# Escherichia coli tsf, Elongation factor Ts

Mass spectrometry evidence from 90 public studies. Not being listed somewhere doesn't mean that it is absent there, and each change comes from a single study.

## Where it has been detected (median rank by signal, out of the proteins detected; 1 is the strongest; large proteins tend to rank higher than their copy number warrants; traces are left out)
  cultured cells (Escherichia coli with Escherichia virus T7); rank 10 of 2700 (1 study)
  adhered cells; rank 14 of 1000 (1 study)
  cultured cells (Escherichia coli with Eggerthella lenta); rank 16 of 1300 (1 study)
  cultured cells; rank 29 of 1600 (71 studies, middle half 17 to 54)
  cultured cells (Escherichia coli with Escherichia phage hildybeyeler); rank 37 of 2400 (1 study)
  biofilm; rank 46 of 2100 (2 studies, 29 to 62)
  cultured cells (Escherichia coli with Piromyces finnis); rank 66 of 1600 (1 study)
  SNU-C5 cells (Homo sapiens with Escherichia coli); rank 1700 of 9100 (1 study)

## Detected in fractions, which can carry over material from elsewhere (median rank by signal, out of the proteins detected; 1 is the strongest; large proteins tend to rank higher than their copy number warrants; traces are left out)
  cultured cells, cell surface; rank 3 of 700 (1 study)
  cultured cells, Tris-soluble fraction; rank 5 of 830 (1 study)
  cultured cells, soluble fraction; rank 32 of 2100 (1 study)
  culture medium (Escherichia phage lambda with Escherichia coli); rank 30 of 1500 (1 study)
  cultured cells, 30S ribosomal particles; rank 31 of 1000 (1 study)
  cultured cells, 20S particles; rank 33 of 1100 (1 study)
  cultured cells, protein aggregates; rank 57 of 2400 (1 study)
  colony biofilm, outer membrane and extracellular matrix; rank 41 of 610 (1 study)
  cultured cells, insoluble fraction; rank 66 of 1500 (4 studies, 50 to 83)
  cultured cells, inclusion bodies; rank 65 of 1100 (1 study)
  cultured cells, OOPS interphase; rank 69 of 1100 (1 study)
  cultured cells, 40S particles; rank 83 of 1000 (1 study)
  cultured cells, 50S ribosomal particles; rank 97 of 860 (1 study)
  cultured cells, membrane vesicles, gradient fraction 8; rank 160 of 2000 (1 study)
  cultured cells, extracellular vesicles; rank 100 of 750 (1 study)
  cultured cells, membrane vesicles, gradient fraction 10; rank 120 of 1100 (1 study)
  cultured cells, ribosomes; rank 94 of 660 (1 study)
  cultured cells, membrane vesicles, gradient fraction 11; rank 170 of 1900 (1 study)
  cultured cells, membrane vesicles; rank 160 of 1500 (1 study)
  cultured cells, membrane vesicles, gradient fraction 7; rank 190 of 2000 (1 study)
  cultured cells, membranes; rank 220 of 2000 (1 study)
  cultured cells, membrane vesicles, gradient fraction 6; rank 220 of 2000 (1 study)
  cultured cells, 50S ribosomal subunits; rank 150 of 560 (1 study)
  cultured cells, membrane vesicles, gradient fraction 5; rank 290 of 2000 (1 study)
  cultured cells, soluble high molecular weight fraction; rank 290 of 1800 (1 study)
  cultured cells, membrane vesicles, gradient fraction 4; rank 390 of 2000 (1 study)
  cultured cells, membrane vesicles, gradient fraction 3; rank 380 of 1600 (1 study)

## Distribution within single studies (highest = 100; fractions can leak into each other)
  fractions of cultured cells: membrane vesicles, gradient fraction 8 100, membrane vesicles 89, membrane vesicles, gradient fraction 7 86, membrane vesicles, gradient fraction 10 86, down to membrane vesicles, gradient fraction 3 44
  fractions of cultured cells: Tris-soluble fraction 100, Tris/Triton X-100-soluble fraction 7

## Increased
  editing-deficient IleRS vs wild-type IleRS, both with clpB deletion and valine added, in Escherichia coli K-12 cells: 1.6-fold (n=4)
  editing-deficient IleRS vs wild-type IleRS, both with clpB deletion and norvaline added, in Escherichia coli K-12 cells: 1.8-fold (n=4)
  norvaline added vs no addition, editing-deficient IleRS with clpB deletion, in Escherichia coli K-12 cells: 1.6-fold (n=4)
  norvaline added vs no addition, editing-deficient IleRS, in Escherichia coli K-12 cells: 1.6-fold (n=4)
  90 min outgrowth vs stationary phase (0 min), in Escherichia coli K-12 cells growing in LB: 2.4-fold (n=2)
  EPEC-0 infection (2 h) vs uninfected, in human SNU-C5 colorectal cancer cells: 9.5-fold (n=2)
  EPEC-1 infection (2 h) vs uninfected, in human SNU-C5 colorectal cancer cells: 49-fold (n=2)
  EPEC-2 infection (2 h) vs uninfected, in human SNU-C5 colorectal cancer cells: 39-fold (n=2)
  EPEC-1 TirAA infection (2 h) vs uninfected, in human SNU-C5 colorectal cancer cells: 58-fold (n=2)

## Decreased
  sdsR deletion vs wild type, in Escherichia coli K-12 MG1655 cells grown in Gutnick minimal medium and nitrogen-starved for 24 h: 1.4-fold (n=3)

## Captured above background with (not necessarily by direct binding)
  phosphohistidine analog probe pull-down vs methyl control probe pull-down, in photoaffinity probe streptavidin pull-downs from Escherichia coli K-12 lysate: 2.7-fold (n=3)

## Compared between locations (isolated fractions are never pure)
  Tris/Triton X-100-soluble fraction vs Tris-soluble fraction, in Escherichia coli K-12 MG1655 cells grown in LB to early stationary phase: 9.5-fold lower (n=3)